== Mt1, Metallothionein-1 in Mus musculus ==

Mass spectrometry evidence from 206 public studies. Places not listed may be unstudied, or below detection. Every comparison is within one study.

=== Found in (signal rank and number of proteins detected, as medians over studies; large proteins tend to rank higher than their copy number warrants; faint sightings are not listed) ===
* spinal cord | rank 430 of 5400 (2 studies, 420 to 450)
* corpus callosum | rank 430 of 4500 (1 study)
* olfactory bulb | rank 430 of 3600 (1 study)
* cerebrospinal fluid | rank 340 of 1900 (3 studies, 300 to 760)
* pancreas | rank 750 of 7900 (1 study)
* amniotic fluid | rank 210 of 530 (1 study)
* BV-2 cells | rank 760 of 6000 (3 studies, 280 to 2400)
* skin fibroblasts | rank 920 of 5400 (1 study)
* IMG microglial cells | rank 1200 of 7700 (2 studies, 1100 to 1200)
* intestinal epithelial cells | rank 1100 of 7300 (1 study)
* synovial fluid | rank 600 of 2000 (1 study)
* GT1-7 cells | rank 850 of 3700 (1 study)
* pulmonary artery smooth muscle cells | rank 680 of 2200 (1 study)
* Hoxb8-FL cells | rank 770 of 2600 (1 study)
* right atrium | rank 1100 of 5500 (1 study)
* cultured microglia | rank 1300 of 7000 (1 study)
* stomach | rank 1400 of 8000 (2 studies, 460 to 2400)
* right ventricle | rank 1200 of 5000 (2 studies, 1100 to 1200)
* embryonic cerebral cortex | rank 1300 of 5300 (1 study)
* intestinal organoids | rank 1200 of 4400 (2 studies, 800 to 1600)
* MutuDC cells | rank 1500 of 6400 (1 study)
* left atrium | rank 1400 of 5500 (1 study)
* E0771 cells | rank 1500 of 6000 (1 study)
* cerebral cortex | rank 1800 of 6800 (7 studies, 1300 to 4300)
* B16 cells | rank 1600 of 5600 (1 study)
* left ventricle | rank 1500 of 4900 (4 studies, 1200 to 3400)
* hippocampus | rank 1400 of 4100 (13 studies, middle half 1100 to 2200)
* prostate | rank 1300 of 3100 (2 studies, 1000 to 1500)
* nucleus accumbens | rank 880 of 1500 (1 study)
* liver sinusoidal endothelial cells | rank 1900 of 6500 (1 study)
* brain endothelial cells | rank 1600 of 4300 (3 studies, 1200 to 1700)
* hepatocytes | rank 2100 of 7100 (2 studies, 830 to 3300)
* preCFU-E bone marrow progenitors | rank 1700 of 4400 (1 study)
* cytotoxic T cells | rank 2200 of 6600 (5 studies, 1500 to 2600)
* heart | rank 1700 of 4100 (12 studies, middle half 1100 to 2400)
* embryonic stem cells | rank 1900 of 4800 (10 studies, middle half 1600 to 2600)
* pericytes | rank 1900 of 5000 (1 study)
* ovary | rank 2400 of 7900 (1 study)
* CD8 T cells | rank 2300 of 6900 (4 studies, 560 to 3900)
* intestine | rank 2500 of 7800 (2 studies, 2400 to 2600)
* pancreatic cancer organoids | rank 2100 of 5100 (1 study)
* thoracic aorta | rank 2600 of 7900 (1 study)
* ML-1 cells | rank 2500 of 7000 (1 study)
* urine | rank 1300 of 2000 (1 study)
* round spermatids | rank 2300 of 6100 (2 studies, 640 to 4000)
* cecum | rank 1900 of 4200 (1 study)
* brain | rank 2300 of 6100 (13 studies, middle half 1300 to 3800)
* ventral tegmental area | rank 1700 of 3200 (1 study)
* embryonic fibroblasts | rank 2500 of 6900 (8 studies, middle half 1300 to 3300)
* blastocyst | rank 2000 of 4200 (1 study)
* spermatocytes | rank 2600 of 7000 (1 study)
* hippocampal neurons | rank 2900 of 8000 (1 study)
* MIN6 cells | rank 1800 of 3000 (1 study)
* kidney | rank 2800 of 7300 (4 studies, 2000 to 4300)
* cortical astrocytes | rank 2700 of 6500 (1 study)
* LLC cells | rank 2500 of 5500 (1 study)
* AML12 cells | rank 2200 of 4100 (1 study)
* CD4+ T cells | rank 2800 of 6900 (2 studies, 1300 to 4400)
* epididymal white adipose tissue | rank 2300 of 4400 (1 study)
* activated splenocytes | rank 2500 of 5000 (1 study)
* bone marrow-derived macrophages | rank 2800 of 6200 (5 studies, 1100 to 3800)
* circle of Willis | rank 2300 of 4000 (1 study)
* B16-F10 cells | rank 3200 of 7400 (1 study)
* cortical cultures | rank 2400 of 4200 (1 study)
* gastric epithelial cells | rank 2500 of 4400 (1 study)
* visceral adipose tissue | rank 3100 of 6400 (2 studies, 2800 to 3300)
* colon | rank 2500 of 3900 (5 studies, 1000 to 6700)
* spinal cord stem cell cultures | rank 2800 of 4900 (1 study)
* striatum | rank 3000 of 5700 (3 studies, 630 to 5400)
* RAW264.7 cells | rank 3000 of 4900 (1 study)
* small intestine epithelium | rank 3000 of 4900 (1 study)
* spermatogonia | rank 3300 of 5900 (2 studies, 2200 to 4400)
* testis | rank 3900 of 8400 (3 studies, 990 to 4900)
* posterior presomitic mesoderm | rank 3700 of 7400 (1 study)
* pancreatic islets | rank 3300 of 5700 (4 studies, 1600 to 4100)
* prefrontal cortex | rank 3200 of 5100 (3 studies, 1300 to 3300)
* embryo head | rank 3900 of 7400 (1 study)
* cortical GFP-negative cells | rank 3100 of 4700 (1 study)
* colon epithelial cells | rank 3500 of 5800 (2 studies, 3200 to 3900)
* blood progenitor cells | rank 4200 of 8300 (1 study)
* subcutaneous adipose tissue | rank 3700 of 6200 (2 studies, 2500 to 4900)
* mammary xenograft tumor (Homo sapiens with Mus musculus) | rank 4300 of 8100 (1 study)
* spinal cord neural stem cells | rank 3600 of 5400 (1 study)
* lung | rank 4000 of 6500 (2 studies, 3100 to 4900)
* hippocampal graft (Homo sapiens with Mus musculus) | rank 4300 of 7600 (1 study)
* anterior presomitic mesoderm | rank 4300 of 7500 (1 study)
* somites | rank 4600 of 7500 (1 study)
* thalamus | rank 5100 of 8800 (1 study)
* pancreatic cancer cells | rank 4700 of 7100 (1 study)
* brown adipose tissue | rank 4900 of 7900 (1 study)
* fibroblasts | rank 5100 of 7900 (1 study)

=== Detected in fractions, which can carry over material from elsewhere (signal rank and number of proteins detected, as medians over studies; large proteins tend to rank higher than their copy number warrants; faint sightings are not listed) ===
* cytotoxic T cells, culture medium | rank 150 of 1000 (1 study)
* astrocytes, culture medium | rank 880 of 3400 (1 study)

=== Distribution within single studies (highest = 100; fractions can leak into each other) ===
* cerebellum 100, telencephalon 58, skeletal muscle 41, heart 40, down to liver 16
* BV-2 cells 100, cultured microglia 15, microglia 15

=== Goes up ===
* trametinib plus nintedanib (3 days) vs untreated [secreted proteins in concentrated culture supernatant of mouse 9091 pancreatic cancer cells]: 3× (n=3)
* trametinib plus nintedanib (7 days) vs untreated [secreted proteins in concentrated culture supernatant of mouse 9091 pancreatic cancer cells]: 1.8× (n=3)
* anti-CD40 (40 h) vs naive [B cells purified from lymph nodes of adult C57BL/6 mice]: quantified only in CD40 (n=3)
* anti-CD40 + IL-4 (40 h) vs naive [B cells purified from lymph nodes of adult C57BL/6 mice]: quantified only in CD40 + IL-4 (n=3)
* anti-IgM (40 h) vs naive [B cells purified from lymph nodes of adult C57BL/6 mice]: quantified only in IgM (n=3)
* anti-IgM + anti-CD40 (40 h) vs naive [B cells purified from lymph nodes of adult C57BL/6 mice]: quantified only in IgM + CD40 (n=3); this study has 2 more such comparisons
* Compound 27 Elovl1 inhibitor (7 days) vs vehicle [membrane fraction of bone marrow cells from INR leukemic mice co-cultured with bone marrow endothelial cells]: 2.4× (n=3)
* LPS plus dexamethasone vs LPS alone (24 h) [bone marrow-derived macrophages differentiated in vitro with M-CSF from C57BL/6J mice]: 6.5× (n=4)
* 4 weeks vs 1 week of age [brain of C57BL/6J mice]: 8.7× (n=9)
* Dot1l knockout vs wild type [mouse CD8 T cells activated and expanded in culture for 8 days]: 3.3× (n=4)
* SGC-0946 vs DMSO [mouse CD8 T cells activated and expanded in culture for 8 days]: 3.5× (n=4)
* CD3/CD28 stimulation for 48 h vs not stimulated, Foxk1 knockout [CD8+ T cells from wild-type mice]: quantified only in KO 48 h (n=4)
* DSS-induced colitis vs healthy control [colon of adult C57BL/6 mice]: 2.4× (n=2)
* Beng50 vs untreated, wild-type cells [cultured mouse cells with wild-type ZNG1]: 3.1× (n=4)
* SCF (1 h) vs vehicle [ex vivo lumbar dorsal root ganglia of adult male C57BL/6 mice]: 1.5× (n=5)
* Ube2d3 knockdown vs control shRNA, both after 3 h telomere uncapping at 37 °C [TRF2ts Trf2-/-;p53-/- mouse embryonic fibroblasts]: 1.5× (n=3)
* epiblast-like cells (48 h differentiation) vs naive embryonic stem cells, both wild type [epiblast-like cells differentiated for 48 h from mouse J1 embryonic stem cells vs naive mouse J1 embryonic stem cells cultured in 2i/LIF]: 4.5× (n=3)
* COX10 knockout vs wild type [gastrocnemius muscle of adult male mice]: 15× (n=3)
* heterozygous Chchd10 mutant knock-in vs wild type [heart tissue of mice]: 2× (n=4)
* Lrrc58 siRNA A vs scramble siRNA [primary hepatocytes isolated from mouse liver, cultured]: 1.6× (n=5)
* pilocarpine-induced status epilepticus vs mock treatment, both 24 h after, diazepam given to both [hippocampus of adult male C57BL/6N mice]: 1.8× (n=4)
* differentiated enterocyte-like state (Wnt inhibition with IWP-2) vs crypt-like state (Wnt stimulation with CHIR99021) [mini-gut organoids grown from mouse Lgr5+ intestinal stem cells in Matrigel]: 22× (n=3)
* differentiated (Wnt inhibition, IWP-2) vs crypt-like (Wnt stimulation, CHIR99021) [mini-gut organoids grown in Matrigel from mouse Lgr5+ intestinal stem cells]: 22× (n=3)
* 4-OHT-induced Cdk8 deletion (Cdk8/19 knockout) vs ethanol vehicle [small intestinal organoids from VillinCreER T2 Cdk8 flox/flox Cdk19 knockout mice]: 2× (n=3)
* Apc/Smad4 intestinal cancer cachexia vs wild-type littermates, females [liver of C57BL/6N-background mice]: 5.3× (n=2)
* Apc/Smad4 intestinal cancer cachexia vs wild-type littermates, males [liver of C57BL/6N-background mice]: 7.5× (n=2)
* SEKI melanoma xenograft cachexia vs tumour-free controls, females [liver of BALB/c nude mice]: 4.2× (n=2)
* SEKI melanoma xenograft cachexia vs tumour-free controls, males [liver of BALB/c nude mice]: 4.7× (n=2)
* CDAHFD vs regular chow [liver of mice]: 12× (n=6)
* MYC-driven hepatocellular carcinoma (MYC on) vs normal liver (MYC off) [liver of LAP-tTA/tetO-MYC mice]: 6.3× (n=9)
* advanced NASH (fibrotic) vs normal [liver of mice]: 2.5× (n=8)
* cold (5 °C) vs thermoneutral (30 °C), 3 weeks [liver of male C57BL/6J mice]: 2.4× (n=8)
* C26 tumour-bearing cachexia vs PBS control, both vehicle-treated [liver of adult male CD2F1 mice]: 140× (n=4)
* bleomycin (21 days) vs PBS, in wild type [lung of adult C57BL/6J mice]: 4.1× (n=3)
* Ndufs4 knockout vs non-targeting control [allograft tumors of mouse melanoma cells grown in C57BL/6 mice]: 2.5× (n=4)
* APP NL-G-F knock-in vs wild type, 6 months old [CD11b-positive microglia isolated from cerebrum of mice]: 3.1× (n=3)
* APP NL-G-F knock-in vs wild type, 12 months old [CD11b-positive microglia isolated from cerebrum of mice]: 2.2× (n=3)
* lean-mouse adipocyte EVs (SEC) vs vehicle [SILAC heavy-labelled mouse MIN6 insulinoma cells]: 2× (n=4)
* lean-mouse adipocyte EVs (ultracentrifugation) vs vehicle [SILAC heavy-labelled mouse MIN6 insulinoma cells]: 2.2× (n=4)
* obese-mouse adipocyte EVs (ultracentrifugation) vs vehicle [SILAC heavy-labelled mouse MIN6 insulinoma cells]: 2.6× (n=4)
* RNF185 shRNA knockdown vs empty pLKO vector control [mouse prostate cancer MPC3 cells]: 2.3× (n=3)
* beta-cell Vps41 knockout vs floxed control [pancreatic islets of female mice]: 1.9× (n=3)
* 24 h 2D culture of primary hepatocytes vs whole liver [primary hepatocytes isolated from liver of adult male C57BL/6NTac mice and 2D-cultured vs liver of adult male C57BL/6NTac mice]: 41× (n=8)
* IFN-γ and LPS (24 h) vs untreated [mouse RAW264.7 macrophage cell line]: 13× (n=3, technical repeats)
* chronic hypoxia vs standard chow diet (normoxia) [right ventricle of adult mice]: 1.5× (n=4)
* imiquimod with vehicle gel vs vehicle gel only [back skin of adult mice]: 2.8× (n=6)
* early diplotene vs late pachytene spermatocytes [sorted male germ cells from mouse testis]: 7.2× (n=3)

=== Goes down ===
* Myc knockout vs control [splenic follicular B cells from mice, sorted and activated in culture with anti-IgM and IL-4 for 24 h]: quantified only in Control (n=3)
* 24 h starvation vs untreated [cultured Kras-driven mouse cancer cells (PMXS vector control line)]: 5.9× (n=3)
* CD3/CD28 activation for 24 h vs non-stimulated, empty vector [primary CD4+ T cells from mice transduced with an empty vector]: 1.9× (n=4)
* wild-type C. rodentium-attached cells (6 dpi) vs uninfected [EpCAM+ colonic epithelial cells sorted from distal colon of C57BL/6 mice]: 9× (n=3)
* CRM12 C. rodentium-attached cells (6 dpi) vs uninfected [EpCAM+ colonic epithelial cells sorted from distal colon of C57BL/6 mice]: 6.6× (n=3)
* C. rodentium-attached vs non-attached cells, CRM12 infection at 6 dpi [EpCAM+ colonic epithelial cells sorted from distal colon of C57BL/6 mice]: 2.8× (n=3)
* Usp30 knockout vs wild type, IL-2 maintained [in vitro activated cytotoxic T lymphocytes from mouse, maintained in IL-2]: 2.1× (n=4)
* Usp30 knockout vs wild type, both restimulated with anti-CD3 for 4.5 h [in vitro activated cytotoxic T lymphocytes from mouse, maintained in IL-2]: 1.8× (n=4)
* Usp30 knockout vs wild type, both restimulated with anti-CD3 for 4.5 h plus cycloheximide [in vitro activated cytotoxic T lymphocytes from mouse, maintained in IL-2]: 1.8× (n=4)
* CYLD-deficient vs wild-type, day 3 of reprogramming [mouse embryonic fibroblasts and early iPSC colonies during reprogramming with Yamanaka factors]: quantified only in WT day 3 (n=3)
* CYLD-deficient vs wild-type, day 4 of reprogramming [mouse embryonic fibroblasts and early iPSC colonies during reprogramming with Yamanaka factors]: quantified only in WT day 4 (n=3)
* 24 h of epiblast-like cell induction vs untreated [mouse embryonic stem cells (E14TG2a) differentiated towards epiblast-like cells]: 2.7× (n=4)
* serum/LIF steady state vs 2iL ground state [mouse E14Tg2a embryonic stem cells]: 7.2× (n=3)
* epiblast-like stem cells (72 h) vs 2iL ground state [mouse E14Tg2a embryonic stem cells]: 3.6× (n=3)
* 2iL to serum/LIF for 1 day vs 2iL [mouse E14Tg2a embryonic stem cells]: 11× (n=3)
* 2iL to serum/LIF for 3 days vs 2iL [mouse E14Tg2a embryonic stem cells]: 6.8× (n=3)
* 2iL to serum/LIF for 7 days vs 2iL [mouse E14Tg2a embryonic stem cells]: 8.5× (n=3)
* Kras G12D induction (doxycycline 24 h) vs uninduced [organic phase (non-RNA-bound) protein fraction (OOPS) of mouse iKras pancreatic ductal adenocarcinoma cells]: 1.8× (n=8)
* Slc33a1 knockout with empty vector vs Slc33a1 cDNA add-back [Slc33a1 knockout KPK mouse lung cancer cells]: 2.1× (n=3)
* 4 weeks vs 1 week of age [liver of C57BL/6J mice]: 3.6× (n=10)
* with gut microbiota vs germ-free, both fed high oleic safflower oil diet [liver of mice]: 2.6× (n=5)
* Adh5 knockout vs wild type, both bleomycin-treated [lung of adult C57BL/6J mice]: 2.3× (n=3)
* 450 mOsm/l medium vs 350 mOsm/l control, both at 37 °C [quiescent primary lung fibroblasts from mice, grown to confluence in culture]: 1.3× (n=2)
* 32 °C vs 37 °C, both in 350 mOsm/l medium [quiescent primary lung fibroblasts from mice, grown to confluence in culture]: 3.1× (n=2)
* poly(I:C) (10 µg/ml, 24 h) vs untrained [macrophages differentiated in culture from mouse Hoxb8 progenitors with M-CSF]: 2.5× (n=4)
* E15.5 vs E14 [neocortex lysate of CD-1 mice]: 2.9× (n=3)
* siRNA knockdown vs negative control siRNA [cultured NG2-positive pericytes from mouse skin]: 2.3× (n=3)
* round spermatids vs late diplotene spermatocytes [sorted male germ cells from mouse testis]: 17× (n=3)
* 4 weeks vs 1 week of age [spleen of C57BL/6J mice]: 2.5× (n=10)
* IRE1 knockout vs wild type [murine T cells]: 1.6× (n=3)

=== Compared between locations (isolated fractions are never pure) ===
* somites vs anterior PSM at timepoint 2 [Mus musculus]: 1.7× lower (n=4)
* telencephalon vs cerebellum [Mus musculus]: 1.8× lower (n=4)